# GLI2, Zinc finger protein GLI2, Homo sapiens [P10070]

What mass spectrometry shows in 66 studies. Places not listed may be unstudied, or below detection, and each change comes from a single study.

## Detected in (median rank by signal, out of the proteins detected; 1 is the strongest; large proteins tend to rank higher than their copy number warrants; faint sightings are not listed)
* MD55A3 cells | rank 2500 of 7700 (1 study)
* D283 Med cells | rank 3600 of 9600 (1 study)
* fibroblasts (Homo sapiens with Murine respirovirus) | rank 3400 of 7300 (1 study)
* metastatic pancreatic ductal adenocarcinoma tumor | rank 3300 of 7000 (1 study)
* fibroblasts | rank 3400 of 7300 (1 study)
* KG-1a cells | rank 3200 of 6000 (1 study)
* TIG-3 cells | rank 3600 of 6700 (1 study)
* foreskin fibroblasts | rank 4600 of 9000 (1 study)
* embryonic stem cells | rank 4700 of 9000 (1 study)
* induced pluripotent stem cells | rank 4400 of 7800 (5 studies, 3200 to 4900)
* U2OS cells | rank 4500 of 7600 (7 studies, 2600 to 5600)
* embryoid bodies | rank 4400 of 7200 (1 study)
* A2780 cells | rank 4600 of 7300 (1 study)
* iPSC-derived cardiomyocytes | rank 5700 of 11000 (1 study)
* HAP1 cells | rank 4900 of 7900 (2 studies, 4000 to 5800)
* HFFF-TERT fibroblasts (Homo sapiens with human cytomegalovirus) | rank 4800 of 7300 (1 study)
* NB1 cells | rank 5200 of 8300 (2 studies, 3600 to 6800)
* cancer cell lines | rank 4800 of 7300 (1 study)
* iPSC-derived midbrain progenitor cells | rank 4600 of 6700 (1 study)
* hTERT RPE-1 cells | rank 4900 of 7100 (1 study)
* iPSC-derived astrocytes (Homo sapiens with JC polyomavirus) | rank 5100 of 7600 (1 study)
* 1321N1 cells | rank 6300 of 11000 (1 study)
* SK-N-BE(2) cells | rank 5300 of 7600 (1 study)
* HEK293 cells | rank 5800 of 8200 (3 studies, 2200 to 6500)
* Merkel cell carcinoma xenograft tumor (Homo sapiens with Mus musculus) | rank 7000 of 11000 (1 study)

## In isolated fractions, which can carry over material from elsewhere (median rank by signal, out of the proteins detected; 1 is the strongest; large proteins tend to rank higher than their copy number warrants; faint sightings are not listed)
* iPSC-derived cardiac fibroblast matrix, decellularized extracellular matrix | rank 1700 of 5700 (1 study)

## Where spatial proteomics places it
* nucleus | U2OS cells
* cytosol | SGBS preadipocytes

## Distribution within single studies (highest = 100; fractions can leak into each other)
* CAL-51 cells 100, MDA-MB-157 cells 58, HCC1143 cells 33, BT-20 cells 25, down to MCF7 cells 16
* HCC1599 cells 100, MDA-MB-231 cells 94, HCC1937 cells 74, HCC2157 cells 50, down to SUM185PE cells 44
* fractions of neural stem cells: nucleus 100, whole 31, cytosol 14

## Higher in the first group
* chronic heat stress 39 °C for 4 days vs 37 °C, Hsp90α knockout [human HEK293T cells]: 2.4-fold (n=3)
* chronic heat stress 39 °C for 1 day vs 37 °C, Hsp90β knockout [human HEK293T cells]: 1.8-fold (n=3)
* chronic heat stress 39 °C for 4 days vs 37 °C, Hsp90β knockout [human HEK293T cells]: 1.6-fold (n=3)
* MLN4924 vs DMSO in cysteine-free medium [human HEK293T cells]: 1.5-fold (n=4)
* chronic BRAF-inhibitor resistant vs parental, both DMSO-treated [human K029A melanoma cells]: 9.6-fold (n=3)
* squamous cell carcinoma vs adenocarcinoma [early-stage non-small cell lung cancer tumours]: 1.3-fold (n=32)
* TGFb vs serum-free medium alone [human LX2 hepatic stellate cells]: 1.8-fold (n=3)

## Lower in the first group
* dBET6-resistant vs parental [human A1847 ovarian cancer cells]: quantified only in parental (n=4)
* cortical organoids (IDMA medium) vs undifferentiated iPSCs [10-week cortical organoids differentiated from human induced pluripotent stem cells vs human induced pluripotent stem cells (UCLiOO017-A-1 line)]: quantified only in iPSC (n=3)
* covalent PIN1 inhibitor CL41 vs DMSO [cultured human cells]: 2.2-fold (n=2)
* covalent PIN1 inhibitor CL71 vs DMSO [cultured human cells]: 2.1-fold (n=2)
* covalent PIN1 inhibitor CL74 vs DMSO [cultured human cells]: 1.4-fold (n=2)
* Torin plus ATR inhibitor vs Torin alone [cultured human cells (FamC set)]: 1.4-fold (n=4)
* rosiglitazone vs solvent control [adipocytes differentiated in culture from stromal vascular fraction cells of human subcutaneous adipose tissue]: quantified only in solvent (n=7)
* MG132 vs DMSO in complete medium [human HEK293T cells]: 1.6-fold (n=4)
* MG132 vs DMSO in cysteine-free medium [human HEK293T cells]: 1.8-fold (n=4)
* narciclasine (24 h) vs DMSO [human HMC3 microglial cells]: 1.6-fold (n=3)
* Torin2 (24 h) vs DMSO [human HMC3 microglial cells]: 1.8-fold (n=3)
* replicative senescent vs proliferative, both ATP-supplemented [NP-40-soluble fraction of human IMR90 lung fibroblasts]: 1.5-fold (n=4)
* Inflachromene (5 days) vs untreated [proliferative early-passage human IMR90 lung fibroblasts]: 1.5-fold (n=3)
* serum starvation (0.01% FBS, 1 day) vs complete medium [proliferative early-passage human IMR90 lung fibroblasts]: 1.6-fold (n=3)
* Ngn2-induced neurons (18 days) vs hiPSCs [human hiPSC-derived Ngn2-induced neurons vs human hiPSCs]: 5.7-fold (n=2)
* day 4 vs day 0 of neuronal differentiation [H9 human embryonic stem cells differentiating into induced neurons by NGN2 induction]: 1.8-fold (n=2)
* day 6 vs day 0 of neuronal differentiation [H9 human embryonic stem cells differentiating into induced neurons by NGN2 induction]: 2.5-fold (n=2)
* day 8 vs day 0 of neuronal differentiation [H9 human embryonic stem cells differentiating into induced neurons by NGN2 induction]: 4.2-fold (n=2)
* day 10 vs day 0 of neuronal differentiation [H9 human embryonic stem cells differentiating into induced neurons by NGN2 induction]: 5.2-fold (n=2)
* day 12 vs day 0 of neuronal differentiation [H9 human embryonic stem cells differentiating into induced neurons by NGN2 induction]: 4.7-fold (n=2)
* day 14 of neuronal induction vs undifferentiated iPSCs [human iPSC-derived cells carrying doxycycline-inducible NGN2, cultured feeder-free]: 3.9-fold (n=3)
* iPSC 201B7 vs parental dermal fibroblasts [human induced pluripotent stem cells 201B7 vs human dermal fibroblasts HDF1388 in culture]: 1.8-fold (n=3)
* iPSC-derived endothelial cells (day 21) vs undifferentiated iPSCs [human iPSC-derived endothelial cells vs human induced pluripotent stem cells]: 5-fold (n=3)
* day 3 of neuronal differentiation vs undifferentiated iPSCs [human KOLF2.1J iPSCs differentiated into neurons in culture]: 3.8-fold (n=5)
* day 10 of neuronal differentiation vs undifferentiated iPSCs [human KOLF2.1J iPSCs differentiated into neurons in culture]: quantified only in day 0 (n=5)
* day 28 of neuronal differentiation vs undifferentiated iPSCs [human KOLF2.1J iPSCs differentiated into neurons in culture]: quantified only in day 0 (n=5)
* A-83-01 vs no inhibitor, both with TGFb [human LX2 hepatic stellate cells]: 1.5-fold (n=3)
* RMC-7977 (168 h) vs DMSO [human PANC-1 pancreatic cancer cells]: 1.8-fold (n=3)
* differentiation for 10 days vs undifferentiated, wild type [human SH-SY5Y neuroblastoma cells]: 3.8-fold (n=3)

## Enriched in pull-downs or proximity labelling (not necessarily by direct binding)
* EPOP C-terminal mutant pull-down vs GFP alone [anti-FLAG pull-downs from human HEK293 cells stably expressing FLAG-HA-EPOP vs anti-FLAG pull-downs from human HEK293 cells stably expressing FLAG-HA-GFP]: quantified only in EPOP Cterm mutant (n=4)
* myc-BirA*-TLE3 proximity labelling vs myc-BirA* alone [streptavidin pull-downs from human U2OS cells expressing myc-BirA* constructs]: quantified only in TLE3 bait (n=2)
* anti-SUMO2/3 IP vs control IgG IP, in wild-type cells [immunoprecipitates from human U2OS cells]: quantified only in WT SUMO2/3 IP (n=3)

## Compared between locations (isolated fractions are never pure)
* nucleus vs whole cell input [human neural stem cells]: 3.1-fold higher (n=4)
* nucleus vs cytosol [human neural stem cells]: 7-fold higher (n=4)

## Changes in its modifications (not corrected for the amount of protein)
* S1011 phosphorylation (P10070): 10% serum (10 min) vs untreated [human ML-1 cells]: 6.2-fold higher (n=4)
* S1014 phosphorylation (P10070): DYRK1B-SFB overexpression (doxycycline, 36 h) vs DYRK1B control line [human RPE1 epithelial cells]: 1.3-fold higher (n=2)
* S220 and/or T224 phosphorylation (P10070): 14H SGK inhibitor vs DMSO, both with IGF1 [human HEK293 cells]: 1.8-fold lower (n=3)
* S234 phosphorylation (P10070): glucagon vs vehicle [human hepatocellular carcinoma cells, phosphopeptide-enriched]: quantified only in glucagon (n=4)
* S234 phosphorylation (P10070): 10% serum (10 min) vs untreated [human ML-1 cells]: 2.2-fold higher (n=4)
* S234 phosphorylation (P10070): kinase-dead DYRK1A(K188R)-SFB vs wild-type DYRK1A-SFB overexpression [human RPE-1 retinal pigment epithelial cells]: 1.6-fold higher (n=4)
* S388 phosphorylation (P10070): 10% serum (10 min) vs untreated [human cardiac myocytes (HCM) in culture]: 10-fold lower (n=4)
* S808 phosphorylation (P10070): DYRK1B-SFB overexpression (doxycycline, 36 h) vs DYRK1B control line [human RPE1 epithelial cells]: 1.4-fold lower (n=2)
* S808 phosphorylation (P10070): DYRK1A(WT)-SFB overexpression vs parental [human RPE-1 retinal pigment epithelial cells]: 2.1-fold lower (n=4)
* S808 phosphorylation (P10070): kinase-dead DYRK1A(K188R)-SFB vs wild-type DYRK1A-SFB overexpression [human RPE-1 retinal pigment epithelial cells]: 2.1-fold higher (n=4)
* S824 phosphorylation (P10070): DYRK1A(WT)-SFB overexpression vs parental [human RPE-1 retinal pigment epithelial cells]: 1.9-fold lower (n=4)
* S824 phosphorylation (P10070): kinase-dead DYRK1A(K188R)-SFB vs wild-type DYRK1A-SFB overexpression [human RPE-1 retinal pigment epithelial cells]: 1.9-fold higher (n=4)
* S941 phosphorylation (P10070): LB-100 (4 µM, 12 h) vs untreated [human SW-480 colorectal adenocarcinoma cells]: quantified only in LB-100 (n=4)
* S970 phosphorylation (P10070): 1 day vs 0 min of differentiation [human pluripotent stem cells differentiating into cerebral organoids]: 1.6-fold higher (n=4)